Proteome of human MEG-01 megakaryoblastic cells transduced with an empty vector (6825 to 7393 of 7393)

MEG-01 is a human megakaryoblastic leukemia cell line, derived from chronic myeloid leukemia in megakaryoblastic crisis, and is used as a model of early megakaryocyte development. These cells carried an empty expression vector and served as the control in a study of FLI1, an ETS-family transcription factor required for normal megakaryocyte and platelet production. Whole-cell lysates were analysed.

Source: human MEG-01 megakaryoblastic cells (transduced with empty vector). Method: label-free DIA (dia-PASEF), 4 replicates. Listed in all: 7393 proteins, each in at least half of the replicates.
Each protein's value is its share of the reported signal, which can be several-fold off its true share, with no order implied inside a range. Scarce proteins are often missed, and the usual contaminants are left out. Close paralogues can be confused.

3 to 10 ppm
ABCD4 (Lysosomal cobalamin transporter ABCD4); ABHD4 ((Lyso)-N-acylphosphatidylethanolamine lipase); ADCY3 (Adenylate cyclase type 3); AFMID (Kynurenine formamidase); AKAP12 (A-kinase anchor protein 12); ALCAM (CD166 antigen); ALKBH8 (tRNA (carboxymethyluridine(34)-5-O)-methyltransferase ALKBH8); AMD1 (S-adenosylmethionine decarboxylase proenzyme); ANGEL1 (Protein angel homolog 1); ANKH (Mineralization regulator ANKH).
ANKIB1 (Ankyrin repeat and IBR domain-containing protein 1); ANKRD44 (Serine/threonine-protein phosphatase 6 regulatory ankyrin repeat subunit B); AP1AR (AP-1 complex-associated regulatory protein); APC (Adenomatous polyposis coli protein); APOL3 (Apolipoprotein L3); AREL1 (Apoptosis-resistant E3 ubiquitin protein ligase 1); ARHGEF11 (Rho guanine nucleotide exchange factor 11); ARV1 (Protein ARV1); ASB7 (Ankyrin repeat and SOCS box protein 7); ASB9 (Ankyrin repeat and SOCS box protein 9).
ATF6B (Cyclic AMP-dependent transcription factor ATF-6 beta); ATG2A (Autophagy-related protein 2 homolog A); ATP11A (Phospholipid-transporting ATPase IH); ATP13A2 (Polyamine-transporting ATPase 13A2); ATP7A (Copper-transporting ATPase 1); ATRIP (ATR-interacting protein); ATRN (Attractin); ATXN7L3 (Ataxin-7-like protein 3); BCAM (Basal cell adhesion molecule); BCAR1 (Breast cancer anti-estrogen resistance protein 1).
BLTP3B (Bridge-like lipid transfer protein family member 3B); BRCA1 (Breast cancer type 1 susceptibility protein); BRMS1L (Breast cancer metastasis-suppressor 1-like protein); BRWD1 (Bromodomain and WD repeat-containing protein 1); BTD (Biotinidase); C18orf21 (UPF0711 protein C18orf21); C2CD2 (C2 domain-containing protein 2); C2CD2L (Phospholipid transfer protein C2CD2L); C7orf25 (UPF0415 protein C7orf25); C9orf72 (Guanine nucleotide exchange factor C9orf72).
CADPS2 (Calcium-dependent secretion activator 2); CAPN5 (Calpain-5); CARD6 (Caspase recruitment domain-containing protein 6); CASK (Peripheral plasma membrane protein CASK); CASTOR2 (Cytosolic arginine sensor for mTORC1 subunit 2); CCDC91 (Coiled-coil domain-containing protein 91); CCNDBP1 (Cyclin-D1-binding protein 1); CD302 (CD302 antigen); CDC14A (Dual specificity protein phosphatase CDC14A); CDCA7 (Cell division cycle-associated protein 7).
CDK17 (Cyclin-dependent kinase 17); CENPT (Centromere protein T); CENPX (Centromere protein X); CFAP410 (Cilia- and flagella-associated protein 410); CFL2 (Cofilin-2); CHAC1 (Glutathione-specific gamma-glutamylcyclotransferase 1); CHST10 (Carbohydrate sulfotransferase 10); CITED2 (Cbp/p300-interacting transactivator 2); CLCN3 (H(+)/Cl(-) exchange transporter 3); CLN3 (Battenin).
CLSTN1 (Calsyntenin-1); CNEP1R1 (Nuclear envelope phosphatase-regulatory subunit 1); CNIH1 (Protein cornichon homolog 1); CNNM4 (Metal transporter CNNM4); CNTROB (Centrobin); COA8 (Cytochrome c oxidase assembly factor 8); COL12A1 (Collagen alpha-1(XII) chain); COP1 (E3 ubiquitin-protein ligase COP1); CPAP (Centrosomal P4.1-associated protein); CPEB4/CPEB2/CPEB3 (Cytoplasmic polyadenylation element-binding protein 4).
DAG1 (Dystroglycan 1); DCBLD1 (Discoidin, CUB and LCCL domain-containing protein 1); DCUN1D4 (DCN1-like protein 4); DENND5A (DENN domain-containing protein 5A); DEPDC5 (GATOR1 complex protein DEPDC5); DEPTOR (DEP domain-containing mTOR-interacting protein); DMWD (Dystrophia myotonica WD repeat-containing protein); DNAAF2 (Protein kintoun); DNMBP (Dynamin-binding protein); DOCK9 (Dedicator of cytokinesis protein 9).
DOT1L (Histone-lysine N-methyltransferase, H3 lysine-79 specific); DPP8 (Dipeptidyl peptidase 8); DVL1 (Segment polarity protein dishevelled homolog DVL-1); E2F6 (Transcription factor E2F6); EBAG9 (Receptor-binding cancer antigen expressed on SiSo cells); EFNB1 (Ephrin-B1); EIF2AK3 (Eukaryotic translation initiation factor 2-alpha kinase 3); EPCAM (Epithelial cell adhesion molecule); EPHA5 (Ephrin type-A receptor 5); EPM2AIP1 (EPM2A-interacting protein 1).
EPS8 (Epidermal growth factor receptor kinase substrate 8); ESPL1 (Separin); EXOG (Nuclease EXOG, mitochondrial); F2R (Proteinase-activated receptor 1); FAM111A (Serine protease FAM111A); FAM117B (Protein FAM117B); FANCA (Fanconi anemia group A protein); FANCE (Fanconi anemia group E protein); FANCL (E3 ubiquitin-protein ligase FANCL); FARP2 (FERM, ARHGEF and pleckstrin domain-containing protein 2).
FBXL8 (F-box/LRR-repeat protein 8); FBXO5 (F-box only protein 5); FCHSD2 (F-BAR and double SH3 domains protein 2); FEM1B (Protein fem-1 homolog B); FERMT2 (Fermitin family homolog 2); FERRY3 (Ferry endosomal RAB5 effector complex subunit 3); FES (Tyrosine-protein kinase Fes/Fps); FHIP2B (FHF complex subunit HOOK-interacting protein 2B); FIGNL1 (Fidgetin-like protein 1); FLYWCH1 (FLYWCH-type zinc finger-containing protein 1).
FN1 (Fibronectin); FOSL1 (Fos-related antigen 1); FOXD2 (Forkhead box protein D2); FOXO1 (Forkhead box protein O1); FPGT (Fucose-1-phosphate guanylyltransferase); FRY (Protein furry homolog); FUT1 (Galactoside alpha-(1,2)-fucosyltransferase 1); FZR1 (Fizzy-related protein homolog); GATAD1 (GATA zinc finger domain-containing protein 1); GEN1 (Flap endonuclease GEN homolog 1).
GIMAP2 (GTPase IMAP family member 2); GLCE (D-glucuronyl C5-epimerase); GPAM (Glycerol-3-phosphate acyltransferase 1, mitochondrial); GPBP1 (Vasculin); GPC4 (Glypican-4); GPCPD1 (Glycerophosphocholine phosphodiesterase GPCPD1); GRAMD2B (GRAM domain-containing protein 2B); GRAMD4 (GRAM domain-containing protein 4); GRAP (GRB2-related adapter protein); GRIN2C (Glutamate receptor ionotropic, NMDA 2C).
GSTM4 (Glutathione S-transferase Mu 4); HACD1 (Very-long-chain (3R)-3-hydroxyacyl-CoA dehydratase 1); HASPIN (Serine/threonine-protein kinase haspin); HDAC5 (Histone deacetylase 5); HEATR5A (HEAT repeat-containing protein 5A); HERPUD1 (Homocysteine-responsive endoplasmic reticulum-resident ubiquitin-like domain member 1 protein); HERPUD2 (Homocysteine-responsive endoplasmic reticulum-resident ubiquitin-like domain member 2 protein); HEXD (Hexosaminidase D); HIC1 (Hypermethylated in cancer 1 protein); HLA-E (HLA class I histocompatibility antigen, alpha chain E).
HMGXB3 (HMG domain-containing protein 3); HMGXB4 (HMG domain-containing protein 4); HOXD13 (Homeobox protein Hox-D13); HPS5 (BLOC-2 complex member HPS5); IFT172 (Intraflagellar transport protein 172 homolog); IFT20 (Intraflagellar transport protein 20 homolog); IFT56 (Intraflagellar transport protein 56); IFT74 (Intraflagellar transport protein 74 homolog); IKZF3 (Zinc finger protein Aiolos); IL1A (Interleukin-1 alpha).
ING2 (Inhibitor of growth protein 2); ING5 (Inhibitor of growth protein 5); ITFG2 (KICSTOR complex protein ITFG2); ITGA2 (Integrin alpha-2); ITGAL (Integrin alpha-L); ITPRIP (Inositol 1,4,5-trisphosphate receptor-interacting protein); ITPRIPL1 (Inositol 1,4,5-trisphosphate receptor-interacting protein-like 1); JADE1 (Protein Jade-1); JADE2 (E3 ubiquitin-protein ligase Jade-2); JAK2 (Tyrosine-protein kinase JAK2).
JAZF1 (Juxtaposed with another zinc finger protein 1); JMJD7 (Bifunctional peptidase and (3S)-lysyl hydroxylase JMJD7); JUN (Transcription factor Jun); KANK1 (KN motif and ankyrin repeat domain-containing protein 1); KATNAL1 (Katanin p60 ATPase-containing subunit A-like 1); KATNIP (Katanin-interacting protein); KBTBD11 (Kelch repeat and BTB domain-containing protein 11); KBTBD8 (Kelch repeat and BTB domain-containing protein 8); KCTD10 (BTB/POZ domain-containing adapter for CUL3-mediated RhoA degradation protein 3); KCTD17 (BTB/POZ domain-containing protein KCTD17).
KCTD2 (BTB/POZ domain-containing protein KCTD2); KCTD3 (BTB/POZ domain-containing protein KCTD3); KDM6A (Lysine-specific demethylase 6A); KIAA0319L (Dyslexia-associated protein KIAA0319-like protein); KLF16 (Krueppel-like factor 16); KLHL7 (Kelch-like protein 7); KLHL8 (Kelch-like protein 8); LIPT1 (Lipoyl amidotransferase LIPT1, mitochondrial); LMO4 (LIM domain transcription factor LMO4); LMO7 (LIM domain only protein 7).
LOXL3 (Lysyl oxidase homolog 3); LRIG2 (Leucine-rich repeats and immunoglobulin-like domains protein 2); LRP10 (Low-density lipoprotein receptor-related protein 10); LRRC1 (Leucine-rich repeat-containing protein 1); LTBR (Tumor necrosis factor receptor superfamily member 3); LZTR1 (Leucine-zipper-like transcriptional regulator 1); MACC1 (Metastasis-associated in colon cancer protein 1); MACIR (Macrophage immunometabolism regulator); MAGI3 (Membrane-associated guanylate kinase, WW and PDZ domain-containing protein 3); MAP3K1 (Mitogen-activated protein kinase kinase kinase 1).
MAP3K15 (Mitogen-activated protein kinase kinase kinase 15); MAP3K21 (Mitogen-activated protein kinase kinase kinase 21); MCC (Colorectal mutant cancer protein); MCL1 (Induced myeloid leukemia cell differentiation protein Mcl-1); MCPH1 (Microcephalin); METTL18 (Histidine protein methyltransferase 1 homolog); MEX3A (RNA-binding protein MEX3A); MFSD6 (Major facilitator superfamily domain-containing protein 6); MGAT5 (Alpha-1,6-mannosylglycoprotein 6-beta-N-acetylglucosaminyltransferase A); MIB2 (E3 ubiquitin-protein ligase MIB2).
MICAL1 ([F-actin]-monooxygenase MICAL1); MICALL2 (MICAL-like protein 2); MIER2 (Mesoderm induction early response protein 2); MIER3 (Mesoderm induction early response protein 3); MIIP (Migration and invasion-inhibitory protein); MINDY1 (Ubiquitin carboxyl-terminal hydrolase MINDY-1); MLLT6 (Protein AF-17); MLXIP (MLX-interacting protein); MNT (Max-binding protein MNT); MOCOS (Molybdenum cofactor sulfurase).
MPDZ (Multiple PDZ domain protein); MRNIP (MRN complex-interacting protein); MSL3 (MSL complex subunit 3); MTBP (Mdm2-binding protein); MTHFSD (Methenyltetrahydrofolate synthase domain-containing protein); MTRFR (Mitochondrial translation release factor in rescue); MYB (Transcriptional activator Myb); MYO9A (Unconventional myosin-IXa); MZT2A (Mitotic-spindle organizing protein 2A); NACC2 (Nucleus accumbens-associated protein 2).
NAGPA (N-acetylglucosamine-1-phosphodiester alpha-N-acetylglucosaminidase); NAPB (Beta-soluble NSF attachment protein); NAT9 (Alpha/beta-tubulin-N-acetyltransferase 9); NCAM1 (Neural cell adhesion molecule 1); NCOA1 (Nuclear receptor coactivator 1); NDFIP1 (NEDD4 family-interacting protein 1); NDFIP2 (NEDD4 family-interacting protein 2); NEO1 (Neogenin); NIPA2 (Magnesium transporter NIPA2); NPAT (Protein NPAT).
NPR3 (Atrial natriuretic peptide receptor 3); NRBP2 (Nuclear receptor-binding protein 2); NSD1 (Histone-lysine N-methyltransferase, H3 lysine-36 specific); ODF2 (Outer dense fiber protein 2); OFD1 (Centriole and centriolar satellite protein OFD1); OGFRL1 (Opioid growth factor receptor-like protein 1); ORMDL3 (ORM1-like protein 3); OXLD1 (Oxidoreductase-like domain-containing protein 1); P2RX4 (P2X purinoceptor 4); P4HA2 (Prolyl 4-hydroxylase subunit alpha-2).
PAIP2B (Polyadenylate-binding protein-interacting protein 2B); PARD6B (Partitioning defective 6 homolog beta); PARP4 (Protein mono-ADP-ribosyltransferase PARP4); PCGF3 (Polycomb group RING finger protein 3); PCLAF (PCNA-associated factor); PCNX3 (Pecanex-like protein 3); PDE3B (cGMP-inhibited 3',5'-cyclic phosphodiesterase 3B); PDE8A (High affinity cAMP-specific and IBMX-insensitive 3',5'-cyclic phosphodiesterase 8A); PDZD11 (PDZ domain-containing protein 11); PET117 (Protein PET117 homolog, mitochondrial).
PEX7 (Peroxisomal targeting signal 2 receptor); PHLDB1 (Pleckstrin homology-like domain family B member 1); PIAS4 (E3 SUMO-protein ligase PIAS4); PJA2 (E3 ubiquitin-protein ligase Praja-2); PKNOX1 (Homeobox protein PKNOX1); PLCL2 (Inactive phospholipase C-like protein 2); POC5 (Centrosomal protein POC5); POLL (DNA polymerase lambda); PPP1R16A (Protein phosphatase 1 regulatory subunit 16A); PRKD1 (Serine/threonine-protein kinase D1).
PTAR1 (Protein prenyltransferase alpha subunit repeat-containing protein 1); RAD54B (DNA repair and recombination protein RAD54B); RAPGEF1 (Rap guanine nucleotide exchange factor 1); RARA (Retinoic acid receptor alpha); RBBP8 (DNA endonuclease RBBP8); RBSN (Rabenosyn-5); RCBTB2 (RCC1 and BTB domain-containing protein 2); RELT (Tumor necrosis factor receptor superfamily member 19L); REXO1 (RNA exonuclease 1 homolog); RFXANK (DNA-binding protein RFXANK).
RLIM (E3 ubiquitin-protein ligase RLIM); RMI1 (RecQ-mediated genome instability protein 1); RNF115 (E3 ubiquitin-protein ligase RNF115); RNF167 (E3 ubiquitin-protein ligase RNF167); RNF6 (E3 ubiquitin-protein ligase RNF6); RUBCN (Run domain Beclin-1-interacting and cysteine-rich domain-containing protein); RUNX3 (Runt-related transcription factor 3); RWDD3 (RWD domain-containing protein 3); SAV1 (Protein salvador homolog 1); SEMA4C (Semaphorin-4C).
SEMA4D (Semaphorin-4D); SENP2 (Sentrin-specific protease 2); SERPINE2 (Glia-derived nexin); SESN1 (Sestrin-1); SGO1 (Shugoshin 1); SH2B3 (SH2B adapter protein 3); SH2D4A (SH2 domain-containing protein 4A); SLC12A2 (Solute carrier family 12 member 2); SLC16A7 (Monocarboxylate transporter 2); SLC17A5 (Sialin).
SLC25A26 (Mitochondrial S-adenosylmethionine carrier protein); SLC25A42 (Mitochondrial coenzyme A transporter SLC25A42); SLC38A7 (Sodium-coupled neutral amino acid transporter 7); SLC38A9 (Neutral amino acid transporter 9); SLC41A3 (Solute carrier family 41 member 3); SLC45A4 (Solute carrier family 45 member 4); SMIM13 (Small integral membrane protein 13); SMPDL3A (Cyclic GMP-AMP phosphodiesterase SMPDL3A); SMUG1 (Single-strand selective monofunctional uracil DNA glycosylase); SMURF2 (E3 ubiquitin-protein ligase SMURF2).
SNX19 (Sorting nexin-19); SNX30 (Sorting nexin-30); SPATA33 (Spermatogenesis-associated protein 33); SPIRE1 (Protein spire homolog 1); SPRED1 (Sprouty-related, EVH1 domain-containing protein 1); SREBF2 (Sterol regulatory element-binding protein 2); SSH3 (Protein phosphatase Slingshot homolog 3); SSNA1 (Microtubule nucleation factor SSNA1); ST6GAL1 (Beta-galactoside alpha-2,6-sialyltransferase 1); ST8SIA6 (Alpha-2,8-sialyltransferase 8F).
STARD10 (START domain-containing protein 10); STBD1 (Starch-binding domain-containing protein 1); STX3 (Syntaxin-3); SUGCT (Succinyl-CoA:glutarate CoA-transferase); SYNE2 (Nesprin-2); SZT2 (KICSTOR complex protein SZT2); TAB3 (TGF-beta-activated kinase 1 and MAP3K7-binding protein 3); TAF1A (TATA box-binding protein-associated factor RNA polymerase I subunit A); TAF1B (TATA box-binding protein-associated factor RNA polymerase I subunit B); TATDN2 (3'-5' RNA nuclease TATDN2).
TBC1D2B (TBC1 domain family member 2B); TBC1D31 (TBC1 domain family member 31); TBKBP1 (TANK-binding kinase 1-binding protein 1); TCAF2 (TRPM8 channel-associated factor 2); TCTN3 (Tectonic-3); TEPSIN (AP-4 complex accessory subunit Tepsin); TERF1 (Telomeric repeat-binding factor 1); TFPI (Tissue factor pathway inhibitor); THBD (Thrombomodulin); THBS1 (Thrombospondin-1).
THEMIS2 (Protein THEMIS2); THUMPD2 (U6 snRNA (guanine-N(2))-methyltransferase THUMPD2); TIPIN (TIMELESS-interacting protein); TMEM102 (Transmembrane protein 102); TMEM131L (Transmembrane protein 131-like); TMEM147 (BOS complex subunit TMEM147); TMEM41B (Transmembrane protein 41B); TMEM51 (Transmembrane protein 51); TMEM59 (Transmembrane protein 59); TMEM87B (Transmembrane protein 87B).
TMEM94 (Transmembrane protein 94); TMUB2 (Transmembrane and ubiquitin-like domain-containing protein 2); TOP1MT (DNA topoisomerase I, mitochondrial); TOPORS (E3 ubiquitin-protein ligase Topors); TPRN (Taperin); TRAF7 (E3 ubiquitin-protein ligase TRAF7); TRAM2 (Translocating chain-associated membrane protein 2); TRERF1 (Transcriptional-regulating factor 1); TRIOBP (TRIO and F-actin-binding protein); TRMT10A (tRNA methyltransferase 10 homolog A).
TRPC4AP (Short transient receptor potential channel 4-associated protein); TRPM7 (Transient receptor potential cation channel subfamily M member 7); TRPS1 (Zinc finger transcription factor Trps1); TSNARE1 (t-SNARE domain-containing protein 1); TSPYL2 (Testis-specific Y-encoded-like protein 2); TSR3 (18S rRNA aminocarboxypropyltransferase); TTC28 (Tetratricopeptide repeat protein 28); TTC3 (E3 ubiquitin-protein ligase TTC3); TUB (Tubby protein homolog); TXNDC11 (Thioredoxin domain-containing protein 11).
TYSND1 (Peroxisomal leader peptide-processing protease); UBE3B (Ubiquitin-protein ligase E3B); UBE3D (E3 ubiquitin-protein ligase E3D); UGT8 (2-hydroxyacylsphingosine 1-beta-galactosyltransferase); VAMP4 (Vesicle-associated membrane protein 4); VCAN (Versican core protein); VEZF1 (Vascular endothelial zinc finger 1); VGLL4 (Transcription cofactor vestigial-like protein 4); VPS13B (Intermembrane lipid transfer protein VPS13B); VSIR (V-type immunoglobulin domain-containing suppressor of T-cell activation).
XPR1 (Solute carrier family 53 member 1); ZBED4 (Zinc finger BED domain-containing protein 4); ZBTB1 (Zinc finger and BTB domain-containing protein 1); ZBTB24 (Zinc finger and BTB domain-containing protein 24); ZBTB33 (Transcriptional regulator Kaiso); ZBTB48 (Zinc finger and BTB domain-containing protein 48); ZC2HC1A (Zinc finger C2HC domain-containing protein 1A); ZC3H12C (Probable ribonuclease ZC3H12C); ZC3H3 (Zinc finger CCCH domain-containing protein 3); ZER1 (Protein zer-1 homolog).
ZFAND3 (AN1-type zinc finger protein 3); ZFP36L2 (mRNA decay activator protein ZFP36L2); ZHX3 (Zinc fingers and homeoboxes protein 3); ZMAT3 (Zinc finger matrin-type protein 3); ZNF217 (Zinc finger protein 217); ZNF280C (Zinc finger protein 280C); ZNF317 (Zinc finger protein 317); ZNF331 (Zinc finger protein 331); ZNF407 (Zinc finger protein 407); ZNF460 (Zinc finger protein 460).
ZNF507 (Zinc finger protein 507); ZNF511 (Zinc finger protein 511); ZNF512B (Zinc finger protein 512B); ZNF566 (Zinc finger protein 566); ZNF589 (Zinc finger protein 589); ZNF646 (Zinc finger protein 646); ZNF654 (Zinc finger protein 654); ZNF791 (Zinc finger protein 791); ZNF845 (Zinc finger protein 845); ZNF865 (Zinc finger protein 865).
ZNF888 (Zinc finger protein 888); ZNRF2 (E3 ubiquitin-protein ligase ZNRF2).

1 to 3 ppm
ABCC10 (ATP-binding cassette sub-family C member 10); ABLIM1 (Actin-binding LIM protein 1); AEBP1 (Adipocyte enhancer-binding protein 1); ANAPC11 (Anaphase-promoting complex subunit 11); ARFGEF3 (Brefeldin A-inhibited guanine nucleotide-exchange protein 3); ARMCX5 (Armadillo repeat-containing X-linked protein 5); BCORL1 (BCL-6 corepressor-like protein 1); BEND4 (BEN domain-containing protein 4); BICD1 (Protein bicaudal D homolog 1); BRIP1 (Fanconi anemia group J protein); BTRC (F-box/WD repeat-containing protein 1A); C2CD3 (C2 domain-containing protein 3); CBLB (E3 ubiquitin-protein ligase CBL-B); CCDC77 (Coiled-coil domain-containing protein 77); CCDC88C (Protein Daple); CEP128 (Centrosomal protein of 128 kDa); CGN (Cingulin); CLIP2 (CAP-Gly domain-containing linker protein 2); CNTRL (Centriolin); CRY2 (Cryptochrome-2); DALRD3 (DALR anticodon-binding domain-containing protein 3); DCAF12 (DDB1- and CUL4-associated factor 12); DGKQ (Diacylglycerol kinase theta).
DTD2 (D-aminoacyl-tRNA deacylase 2); EDRF1 (Erythroid differentiation-related factor 1); ENTPD5 (Nucleoside diphosphate phosphatase ENTPD5); EPB41L3 (Band 4.1-like protein 3); EXO1 (Exonuclease 1); FAM124B (Protein FAM124B); FAM193B (Protein FAM193B); FAM219B (Protein FAM219B); FAS (Tumor necrosis factor receptor superfamily member 6); FBXL4 (F-box/LRR-repeat protein 4); FLT4 (Vascular endothelial growth factor receptor 3); FOXJ2 (Forkhead box protein J2); FOXM1 (Forkhead box protein M1); GALNT6 (Polypeptide N-acetylgalactosaminyltransferase 6); GARRE1 (Granule associated Rac and RHOG effector protein 1); GAS2L1 (GAS2-like protein 1); GK2 (Glycerol kinase 2); GLUD2 (Glutamate dehydrogenase 2, mitochondrial); GRB14 (Growth factor receptor-bound protein 14); GUCY1A1 (Guanylate cyclase soluble subunit alpha-1); HEMK1 (MTRF1L release factor glutamine methyltransferase); HES1 (Transcription factor HES-1); HOOK1 (Protein Hook homolog 1).
HOXC6 (Homeobox protein Hox-C6); HROB (Homologous recombination OB-fold protein); HS6ST2 (Heparan-sulfate 6-O-sulfotransferase 2); HYDIN (Hydrocephalus-inducing protein homolog); ID1 (DNA-binding protein inhibitor ID-1); IFIT3 (Interferon-induced protein with tetratricopeptide repeats 3); IFT70A/IFT70B (Intraflagellar transport protein 70A); IGF1R (Insulin-like growth factor 1 receptor); IKZF2 (Zinc finger protein Helios); INO80B (INO80 complex subunit B); IRF6 (Interferon regulatory factor 6); ITPKC (Inositol-trisphosphate 3-kinase C); JAG2 (Protein jagged-2); KANK2 (KN motif and ankyrin repeat domain-containing protein 2); KAT14 (Cysteine-rich protein 2-binding protein); KCNK1 (Potassium channel subfamily K member 1); KIF3B (Kinesin-like protein KIF3B); LLGL2 (LLGL scribble cell polarity complex component 2); LMBRD2 (G-protein coupled receptor-associated protein LMBRD2); MAPK7 (Mitogen-activated protein kinase 7); MARK1 (Serine/threonine-protein kinase MARK1); MEGF8 (Multiple epidermal growth factor-like domains protein 8); MFSD9 (Major facilitator superfamily domain-containing protein 9).
MGRN1 (E3 ubiquitin-protein ligase MGRN1); MRTFB (Myocardin-related transcription factor B); MT1F (Metallothionein-1F); MTCL1 (Microtubule cross-linking factor 1); MTERF2 (Transcription termination factor 2, mitochondrial); MYH14 (Myosin-14); MYO10 (Unconventional myosin-X); N4BP2 (NEDD4-binding protein 2); NEK4 (Serine/threonine-protein kinase Nek4); NOTCH1 (Neurogenic locus notch homolog protein 1); NRP2 (Neuropilin-2); NSUN3 (tRNA (cytosine(34)-C(5))-methyltransferase, mitochondrial); PAAT (ATPase PAAT); PALB2 (Partner and localizer of BRCA2); PCGF2 (Polycomb group RING finger protein 2); PEDS1 (Plasmanylethanolamine desaturase 1); PEX10 (Peroxisome biogenesis factor 10); PHF20 (PHD finger protein 20); PIGB (GPI alpha-1,2-mannosyltransferase 3); PLXNC1 (Plexin-C1); PREX1 (Phosphatidylinositol 3,4,5-trisphosphate-dependent Rac exchanger 1 protein); PRKAG2 (5'-AMP-activated protein kinase subunit gamma-2); PRKCE (Protein kinase C epsilon type).
PRR14L (Protein PRR14L); PTBP2 (Polypyrimidine tract-binding protein 2); R3HDM2 (R3H domain-containing protein 2); RAB3IL1 (Guanine nucleotide exchange factor for Rab-3A); RBM48 (RNA-binding protein 48); RECK (Reversion-inducing cysteine-rich protein with Kazal motifs); RESF1 (Retroelement silencing factor 1); REST (RE1-silencing transcription factor); RILPL1 (RILP-like protein 1); RIPOR2 (Rho family-interacting cell polarization regulator 2); RNF146 (E3 ubiquitin-protein ligase RNF146); RNLS (Renalase); RYR2 (Ryanodine receptor 2); SFMBT1 (Scm-like with four MBT domains protein 1); SGK3 (Serine/threonine-protein kinase Sgk3); SH3RF1 (E3 ubiquitin-protein ligase SH3RF1); SH3RF3 (E3 ubiquitin-protein ligase SH3RF3); SHQ1 (Protein SHQ1 homolog); SIPA1L1 (Signal-induced proliferation-associated 1-like protein 1); SLC19A2 (Thiamine transporter 1); SLC35A1 (CMP-sialic acid transporter); SMPD2 (Sphingomyelin phosphodiesterase 2); SNRK (SNF-related serine/threonine-protein kinase).
SNRNP35 (U11/U12 small nuclear ribonucleoprotein 35 kDa protein); SPRY1 (Protein sprouty homolog 1); SS18L1 (Calcium-responsive transactivator); STARD13 (StAR-related lipid transfer protein 13); STX2 (Syntaxin-2); STXBP4 (Syntaxin-binding protein 4); SUSD1 (Sushi domain-containing protein 1); TAF13 (Transcription initiation factor TFIID subunit 13); TAF4B (Transcription initiation factor TFIID subunit 4B); TBC1D14 (TBC1 domain family member 14); TEDC2 (Tubulin epsilon and delta complex protein 2); TET2 (Methylcytosine dioxygenase TET2); THBS4 (Thrombospondin-4); TMCO6 (Transmembrane and coiled-coil domain-containing protein 6); TNFAIP2 (Tumor necrosis factor alpha-induced protein 2); TPCN1 (Two pore channel protein 1); TRAF5 (TNF receptor-associated factor 5); TRAK2 (Trafficking kinesin-binding protein 2); TRIM37 (E3 ubiquitin-protein ligase TRIM37); TRIM44 (Tripartite motif-containing protein 44); TTPAL (Alpha-tocopherol transfer protein-like); UBXN2B (UBX domain-containing protein 2B); UTRN (Utrophin).
VEPH1 (Ventricular zone-expressed PH domain-containing protein homolog 1); VLDLR (Very low-density lipoprotein receptor); VPS41 (Vacuolar protein sorting-associated protein 41 homolog); WDR19 (WD repeat-containing protein 19); YAF2 (YY1-associated factor 2); ZBTB7B (Zinc finger and BTB domain-containing protein 7B); ZFP64 (Zinc finger protein 64); ZKSCAN4 (Zinc finger protein with KRAB and SCAN domains 4); ZNF106 (Zinc finger protein 106); ZNF175 (Zinc finger protein 175); ZNF227 (Zinc finger protein 227); ZNF274 (Neurotrophin receptor-interacting factor homolog); ZNF316 (Zinc finger protein 316); ZNF320 (Zinc finger protein 320); ZNF382 (Zinc finger protein 382); ZNF391 (Zinc finger protein 391); ZNF445 (Zinc finger protein 445); ZNF551 (Zinc finger protein 551); ZNF600 (Zinc finger protein 600); ZNF614 (Zinc finger protein 614); ZNF668 (Zinc finger protein 668); ZNF7 (Zinc finger protein 7).

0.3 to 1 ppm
CRYBG3 (Very large A-kinase anchor protein); DOP1A (Protein DOP1A); EIF2AK1 (Eukaryotic translation initiation factor 2-alpha kinase 1); ITPR3 (Inositol 1,4,5-trisphosphate-gated calcium channel ITPR3); SPATA2 (Spermatogenesis-associated protein 2); STK16 (Serine/threonine-protein kinase 16); ZNF362 (Zinc finger protein 362).